## Hdlbp (Vigilin), Mus musculus [Q8VDJ3] (entries 1 to 280 of 560)

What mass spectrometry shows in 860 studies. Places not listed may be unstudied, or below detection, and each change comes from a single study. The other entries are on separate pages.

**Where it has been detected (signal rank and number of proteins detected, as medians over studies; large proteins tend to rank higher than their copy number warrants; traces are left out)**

- sublingual gland: rank 25 of 3900 (1 study)
- submandibular gland: rank 30 of 3900 (1 study)
- MH22a cells: rank 45 of 6300 (1 study)
- B16-F10 cells: rank 51 of 7400 (1 study)
- KP-1 cells: rank 46 of 3600 (1 study)
- ML-1 cells: rank 65 of 7000 (1 study)
- N9 microglia: rank 64 of 6300 (1 study)
- B16 cells: rank 66 of 5600 (1 study)
- LLC cells: rank 91 of 5500 (1 study)
- lung fibroblasts: rank 100 of 7100 (1 study)
- lacrimal gland: rank 50 of 1500 (1 study)
- spinal cord neural stem cells: rank 97 of 5400 (1 study)
- skin fibroblasts: rank 98 of 5400 (1 study)
- cardiac endothelial cells: rank 62 of 2100 (1 study)
- KPK cells: rank 96 of 3700 (1 study)
- colon epithelium (Mus musculus with Citrobacter rodentium): rank 130 of 6300 (1 study)
- E0771 cells: rank 130 of 6000 (1 study)
- embryo head: rank 140 of 7400 (1 study)
- pancreas: rank 80 of 1800 (6 studies, 3 to 500)
- cortical astrocytes: rank 120 of 3900 (2 studies, 31 to 210)
- liver sinusoidal endothelial cells: rank 160 of 6500 (1 study)
- pericytes: rank 140 of 5000 (1 study)
- fibroblasts: rank 170 of 6400 (2 studies, 50 to 290)
- NSC-34 cells: rank 170 of 6300 (1 study)
- lymph node T cells: rank 180 of 7000 (1 study)
- alveolar type 2 cells: rank 130 of 3700 (1 study)
- Purkinje cells: rank 120 of 2600 (1 study)
- proximal colon: rank 180 of 5900 (1 study)
- TtT/GF cells: rank 110 of 2000 (1 study)
- forebrain: rank 240 of 7600 (1 study)
- CLU177 cells: rank 180 of 4100 (1 study)
- diaphragm: rank 220 of 6100 (1 study)
- MutuDC cells: rank 230 of 6400 (1 study)
- NCU10K cells: rank 180 of 3600 (1 study)
- muscle satellite cells: rank 150 of 2700 (1 study)
- MEF cells: rank 220 of 5100 (1 study)
- distal colon: rank 250 of 6000 (1 study)
- somites: rank 290 of 7500 (1 study)
- calvarial osteoblasts: rank 230 of 4800 (1 study)
- anterior presomitic mesoderm: rank 300 of 7500 (1 study)
- colon epithelial cells: rank 250 of 4700 (5 studies, 42 to 330)
- Ba/F3 cells: rank 260 of 4900 (3 studies, 200 to 310)
- liver endothelial cells: rank 230 of 4100 (1 study)
- posterior presomitic mesoderm: rank 320 of 7400 (1 study)
- gastric epithelial cells: rank 250 of 4400 (1 study)
- tenocytes: rank 300 of 6200 (1 study)
- blood progenitor cells: rank 350 of 8300 (1 study)
- type II pneumocytes: rank 150 of 1600 (1 study)
- iKras PDAC cells: rank 270 of 5100 (1 study)
- forepaw: rank 230 of 3500 (1 study)
- hepatocellular carcinoma tumor: rank 130 of 1100 (1 study)
- LM3 cells: rank 300 of 5800 (1 study)
- Th2 cells: rank 330 of 7200 (2 studies, 320 to 350)
- kidney medullary cells: rank 260 of 4200 (1 study)
- glomeruli: rank 400 of 9700 (1 study)
- pulmonary artery smooth muscle cells: rank 190 of 2200 (1 study)
- 3T3-L1 adipocytes: rank 220 of 3000 (1 study)
- small intestine: rank 300 of 5200 (3 studies, 250 to 1000)
- MPC3 cells: rank 220 of 2500 (1 study)
- lung tumor: rank 300 of 5000 (2 studies, 240 to 370)
- activated CD4+ T cells: rank 300 of 4600 (2 studies, 250 to 340)
- dorsal root ganglion macrophages: rank 190 of 1900 (1 study)
- C2C12 cells: rank 350 of 6100 (2 studies, 110 to 590)
- large intestine: rank 390 of 7300 (1 study)
- stomach: rank 400 of 7700 (3 studies, 350 to 400)
- periodontal ligament: rank 100 of 500 (1 study)
- thalamus: rank 430 of 8800 (1 study)
- NIH-3T3 cells: rank 300 of 4300 (9 studies, middle half 120 to 390)
- embryonic fibroblasts: rank 320 of 4800 (26 studies, middle half 200 to 560)
- colon (Mus musculus with Citrobacter rodentium): rank 320 of 4700 (1 study)
- lung tumor-derived cells: rank 200 of 1800 (1 study)
- Paneth cells (Mus musculus with Salmonella enterica): rank 330 of 4600 (1 study)
- Hoxb8-FL cells: rank 250 of 2600 (1 study)
- peritoneal exudate cells: rank 340 of 4700 (1 study)
- colon secretory progenitor cells: rank 170 of 1100 (1 study)
- bEnd.3 cells: rank 370 of 5300 (2 studies, 290 to 450)
- retinal progenitor cells: rank 350 of 4700 (1 study)
- pancreatic islets: rank 390 of 5700 (6 studies, 100 to 780)
- back skin: rank 320 of 3600 (1 study)
- ovary: rank 440 of 6900 (2 studies, 310 to 570)
- head: rank 400 of 5800 (1 study)
- liver: rank 350 of 4300 (99 studies, middle half 140 to 500)
- Paneth cells: rank 360 of 4600 (1 study)
- primary myoblasts: rank 400 of 5000 (2 studies, 240 to 550)
- colon: rank 330 of 3300 (12 studies, middle half 270 to 700)
- neocortex: rank 410 of 5100 (1 study)
- lineage-negative bone marrow cells: rank 370 of 4000 (1 study)
- Th17 cells: rank 390 of 4600 (2 studies, 310 to 480)
- Pfa1 embryonic fibroblasts: rank 260 of 1900 (1 study)
- intestinal organoids: rank 400 of 4600 (3 studies, 310 to 920)
- AML cells: rank 440 of 5600 (1 study)
- podocytes: rank 450 of 5500 (2 studies, 200 to 690)
- mIMCD-3 cells: rank 440 of 5100 (2 studies, 320 to 560)
- spinal cord stem cell cultures: rank 440 of 4900 (1 study)
- spleen: rank 510 of 6600 (11 studies, middle half 290 to 1100)
- cytotoxic T cells: rank 510 of 6600 (5 studies, 420 to 550)
- colonic mucus: rank 250 of 1500 (1 study)
- small intestine epithelium: rank 420 of 4200 (2 studies, 120 to 720)
- reprogrammed hepatocytes: rank 400 of 3800 (1 study)
- RIL-175 cells: rank 290 of 1900 (1 study)
- intestinal crypts: rank 400 of 3800 (2 studies, 130 to 680)
- kidney abscess (Mus musculus with Staphylococcus aureus): rank 300 of 2100 (1 study)
- abscess interface (Mus musculus with Staphylococcus aureus): rank 310 of 2200 (1 study)
- alveolar macrophages: rank 420 of 4000 (1 study)
- hepatoma cells: rank 620 of 8600 (1 study)
- intestinal crypt (Paneth cell-enriched): rank 210 of 1000 (1 study)
- granulosa cells: rank 390 of 3200 (1 study)
- cecum: rank 440 of 4200 (1 study)
- AML12 cells: rank 440 of 4100 (3 studies, 370 to 500)
- J774A.1 cells: rank 390 of 3200 (2 studies, 200 to 580)
- lymph node fibroblastic reticular cells: rank 370 of 2800 (1 study)
- Y1 cells: rank 410 of 3400 (1 study)
- pancreatic epithelial cells: rank 520 of 5400 (1 study)
- RAW264.7 cells: rank 440 of 3800 (6 studies, 190 to 720)
- skin: rank 360 of 2600 (4 studies, 93 to 660)
- peritoneal mast cells: rank 490 of 4700 (1 study)
- cortical neurons (Mus musculus with West Nile virus): rank 510 of 4800 (1 study)
- immortalized macrophages: rank 430 of 3400 (2 studies, 400 to 470)
- dorsal root ganglion: rank 670 of 7900 (3 studies, 160 to 920)
- CT26 cells: rank 360 of 2100 (1 study)
- activated B cells: rank 680 of 7800 (2 studies, 410 to 960)
- activated splenocytes: rank 550 of 5000 (1 study)
- germinal vesicle oocytes: rank 480 of 3800 (2 studies)
- colon absorptive progenitor cells: rank 320 of 1600 (1 study)
- embryo: rank 580 of 5400 (2 studies, 340 to 820)
- full-grown oocytes: rank 450 of 3200 (2 studies, 340 to 570)
- cardiac outflow tract: rank 640 of 6200 (1 study)
- neural stem cells: rank 500 of 3600 (4 studies, 290 to 710)
- neural progenitor cells: rank 400 of 2400 (3 studies, 370 to 1000)
- intestine: rank 650 of 6000 (4 studies, 48 to 1600)
- glomerular endothelial cells: rank 530 of 4000 (1 study)
- gonadal adipose tissue: rank 670 of 6400 (1 study)
- pancreatic ductal adenocarcinoma xenograft (Homo sapiens with Mus musculus): rank 440 of 2800 (1 study)
- kidney tubules: rank 660 of 6100 (2 studies, 630 to 680)
- primary hepatocytes: rank 600 of 4900 (2 studies, 590 to 620)
- middle cerebral artery: rank 280 of 1100 (1 study)
- tendon: rank 420 of 2300 (3 studies, 140 to 560)
- bone marrow inflammatory monocytes: rank 720 of 6700 (1 study)
- IMG microglial cells: rank 780 of 7700 (2 studies, 510 to 1000)
- embryonic stem cells: rank 620 of 4900 (26 studies, middle half 480 to 940)
- hepatocytes: rank 650 of 5300 (4 studies, 90 to 950)
- osteoclasts: rank 520 of 3400 (1 study)
- cultured microglia: rank 760 of 7000 (1 study)
- lung: rank 640 of 5000 (21 studies, middle half 450 to 1100)
- forebrain excitatory neurons: rank 620 of 4700 (1 study)
- RAW264.7 cells (Mus musculus with Streptococcus suis): rank 480 of 2800 (1 study)
- BV-2 cells: rank 710 of 6000 (5 studies, 250 to 950)
- BMA3.1A7 cells: rank 680 of 5500 (1 study)
- preCFU-E bone marrow progenitors: rank 610 of 4400 (1 study)
- neural retina: rank 730 of 6200 (2 studies, 510 to 950)
- prefrontal cortex: rank 700 of 5600 (4 studies, 440 to 1100)
- bone marrow monocytes: rank 610 of 4100 (1 study)
- kidney (Mus musculus with Mouse kidney parvovirus): rank 430 of 2100 (1 study)
- peritoneal macrophages: rank 780 of 6800 (1 study)
- colon enterocytes: rank 370 of 1500 (1 study)
- kidney: rank 650 of 4600 (29 studies, middle half 470 to 950)
- muscle-tendon junction: rank 560 of 3400 (1 study)
- mammary tumor cells: rank 510 of 2800 (2 studies, 190 to 830)
- subcutaneous white adipose tissue: rank 760 of 6100 (3 studies, 720 to 1300)
- kidney glomerulus: rank 920 of 8800 (1 study)
- lens: rank 550 of 3100 (2 studies, 480 to 610)
- pancreatic cancer organoids: rank 710 of 5100 (1 study)
- blastocyst: rank 640 of 4200 (5 studies, 330 to 820)
- colon crypt stem cells: rank 400 of 1600 (1 study)
- paw skin: rank 840 of 6900 (2 studies, 700 to 980)
- gastruloids: rank 720 of 5000 (1 study)
- Pfa1 cells: rank 650 of 4100 (1 study)
- Hoxb8 progenitor cells: rank 710 of 4800 (1 study)
- visceral adipose tissue: rank 820 of 6300 (2 studies, 700 to 930)
- GT1-7 cells: rank 630 of 3700 (1 study)
- left atrium: rank 750 of 5300 (2 studies, 560 to 940)
- cecal submucosal edema: rank 470 of 2100 (1 study)
- muscle: rank 610 of 3500 (2 studies, 550 to 680)
- spinal cord macrophages: rank 950 of 8400 (1 study)
- intestinal epithelial cells: rank 900 of 7300 (1 study)
- bone marrow neutrophils: rank 670 of 4000 (3 studies, 660 to 1100)
- humerus: rank 160 of 240 (1 study)
- tail tendon: rank 510 of 2300 (1 study)
- astrocytes: rank 880 of 6800 (2 studies, 380 to 1400)
- prostate: rank 600 of 3100 (2 studies, 400 to 800)
- bone marrow-derived macrophages: rank 660 of 3600 (13 studies, middle half 400 to 730)
- MIN6 cells: rank 830 of 5600 (2 studies, 500 to 1200)
- CD8+ T cells: rank 890 of 6500 (15 studies, middle half 360 to 1400)
- right atrium: rank 820 of 5500 (2 studies, 610 to 1000)
- induced regulatory T cells: rank 680 of 3800 (1 study)
- brainstem: rank 780 of 5000 (2 studies, 220 to 1300)
- Renca cells: rank 340 of 920 (1 study)
- lung adenocarcinoma cells: rank 840 of 5500 (1 study)
- small cell lung cancer cells: rank 860 of 5700 (1 study)
- aortic arch: rank 500 of 1900 (2 studies, 110 to 890)
- immortalized bone marrow-derived macrophages: rank 760 of 4400 (5 studies, 300 to 950)
- CGR8 cells: rank 880 of 6000 (1 study)
- jejunum: rank 770 of 4500 (4 studies, 220 to 2300)
- nucleus pulposus: rank 750 of 4300 (1 study)
- preosteoclasts: rank 860 of 5600 (1 study)
- epididymal white adipose tissue: rank 810 of 4800 (5 studies, 180 to 1400)
- T-cell blasts: rank 750 of 4100 (1 study)
- ileum: rank 470 of 1600 (3 studies, 200 to 550)
- microglia: rank 880 of 5600 (10 studies, middle half 700 to 1100)
- mini-oocytes: rank 930 of 6000 (1 study)
- J774A.1 cells (Mus musculus with Mycobacterium smegmatis): rank 250 of 430 (1 study)
- heart left ventricle: rank 640 of 2900 (7 studies, 220 to 1400)
- cardiomyocytes: rank 760 of 3900 (2 studies, 410 to 1100)
- hippocampal neurons: rank 1000 of 7300 (2 studies, 770 to 1300)
- spermatogonia: rank 840 of 4600 (1 study)
- cultured hippocampal neurons: rank 820 of 4400 (1 study)
- dentate gyrus: rank 860 of 4700 (1 study)
- muscle stem cells: rank 960 of 5900 (2 studies, 620 to 1300)
- sciatic nerve: rank 930 of 5500 (6 studies, 190 to 1500)
- natural killer cells: rank 850 of 4600 (2 studies, 490 to 1200)
- cancer-associated fibroblasts: rank 940 of 5500 (1 study)
- subcutaneous adipose tissue: rank 1000 of 6200 (2 studies)
- thoracic aorta: rank 840 of 4400 (2 studies, 590 to 1100)
- intestinal villus: rank 410 of 1000 (1 study)
- testis: rank 910 of 5200 (9 studies, middle half 620 to 1400)
- mast cells: rank 1000 of 6600 (1 study)
- pancreatic cancer cells: rank 1100 of 7100 (1 study)
- cortical thymic epithelial cells: rank 710 of 2900 (1 study)
- hematopoietic stem cells: rank 940 of 5100 (2 studies, 920 to 950)
- C2C12 myotubes: rank 800 of 3700 (4 studies, 490 to 1200)
- preMegE bone marrow progenitors: rank 860 of 4200 (1 study)
- γδT17 cells: rank 1000 of 6100 (1 study)
- thymus: rank 1200 of 7800 (3 studies, 790 to 1900)
- spleen B cells: rank 1000 of 5900 (2 studies, 950 to 1100)
- macrophages: rank 990 of 5500 (2 studies, 810 to 1200)
- adipose tissue: rank 1100 of 6500 (1 study)
- cochlea: rank 480 of 1300 (1 study)
- EpH4 cells: rank 570 of 1800 (1 study)
- neuroblastoma tumor: rank 1200 of 8200 (2 studies, 930 to 1500)
- mesangial cells: rank 810 of 3500 (1 study)
- MII oocytes: rank 990 of 5200 (3 studies, 460 to 1400)
- hippocampal slice culture: rank 580 of 1800 (1 study)
- glomerulus: rank 890 of 4200 (5 studies, 440 to 1000)
- gonadal white adipocytes: rank 1200 of 7600 (1 study)
- T cells: rank 1100 of 6100 (3 studies, 1000 to 1900)
- cortical GFP-negative cells: rank 890 of 3900 (2 studies, 860 to 910)
- heart: rank 860 of 3600 (33 studies, middle half 480 to 1200)
- left ventricle: rank 980 of 4700 (6 studies, 500 to 1400)
- inhibitory forebrain neurons: rank 870 of 3800 (1 study)
- hematopoietic progenitor cells: rank 1200 of 6600 (1 study)
- oocytes: rank 610 of 1800 (8 studies, middle half 390 to 910)
- retina: rank 800 of 3100 (15 studies, middle half 650 to 1500)
- mixed forebrain culture: rank 840 of 3300 (1 study)
- aorta: rank 870 of 3600 (5 studies, 450 to 1100)
- colon tuft cells: rank 420 of 830 (1 study)
- kidney cortex: rank 610 of 1700 (2 studies, 350 to 880)
- cortical neurons: rank 1100 of 5500 (7 studies, 270 to 1900)
- activated T cells: rank 710 of 2300 (1 study)
- leukemia stem cells: rank 1200 of 6100 (2 studies, 820 to 1500)
- pluripotent stem cells: rank 1300 of 7000 (1 study)
- Neuro-2a cells: rank 1300 of 6900 (3 studies, 500 to 1400)
- LSK hematopoietic stem and progenitor cells: rank 600 of 1500 (1 study)
- B cells: rank 1200 of 6000 (3 studies, 390 to 1300)
- bone marrow pro/pre-B cells: rank 990 of 4200 (1 study)
- CD4+ T cells: rank 1300 of 7100 (7 studies, 220 to 2100)
- naive CD4+ T cells: rank 910 of 3500 (4 studies, 860 to 1400)
- right ventricle: rank 1100 of 4800 (4 studies, 670 to 1100)
- midbrain: rank 1100 of 5100 (1 study)
- embryonic cerebral cortex: rank 1200 of 6200 (2 studies, 1100 to 1300)
- blood basophils: rank 960 of 3700 (1 study)
- 1-cell embryo: rank 710 of 2000 (2 studies, 620 to 800)
- Hoxb8-derived macrophages: rank 1200 of 5100 (2 studies, 1100 to 1200)
- naive CD8+ T cells: rank 1100 of 4700 (2 studies, 710 to 1500)
- late 2-cell embryo: rank 1200 of 5200 (2 studies, 1100 to 1300)
- cornea: rank 550 of 1100 (1 study)
- flexor digitorum brevis muscle: rank 680 of 1700 (1 study)
- circle of Willis: rank 1100 of 4000 (1 study)
- brown adipose tissue: rank 1100 of 4500 (10 studies, middle half 880 to 1400)
- hippocampal CA pyramidal cell layer: rank 1000 of 3800 (1 study)
- C2C12 myoblasts: rank 700 of 1700 (1 study)
- late 1-cell embryo: rank 1200 of 5200 (2 studies, 1100 to 1400)
- small mesenteric artery: rank 560 of 1100 (1 study)
- ileum (Mus musculus with Schistosoma mansoni): rank 560 of 1100 (1 study)
- oocytes and preimplantation embryos: rank 880 of 2600 (1 study)
- forearm bone: rank 1400 of 6400 (1 study)
- peripheral nerve: rank 940 of 2900 (1 study)
- cortical projection neurons: rank 660 of 1400 (1 study)
- striatum: rank 1300 of 5700 (7 studies, 600 to 2600)
- Hoxb8-derived neutrophils: rank 1100 of 3900 (1 study)
- femur: rank 1400 of 6200 (1 study)